**CRELD2 (protein disulfide-isomerase) in Equus caballus**

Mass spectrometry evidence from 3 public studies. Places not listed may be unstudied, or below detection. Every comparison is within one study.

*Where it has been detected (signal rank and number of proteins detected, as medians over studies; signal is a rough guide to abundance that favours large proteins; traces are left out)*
- seminal plasma  rank 340 of 550 (1 study)
- myofibroblasts  rank 1200 of 3200 (1 study)
- superficial digital flexor tendon  rank 2800 of 4600 (1 study)

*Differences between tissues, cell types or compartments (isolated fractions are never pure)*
- superficial digital flexor tendon vs common digital extensor tendon [Equus caballus]: 2.2-fold higher (n=19)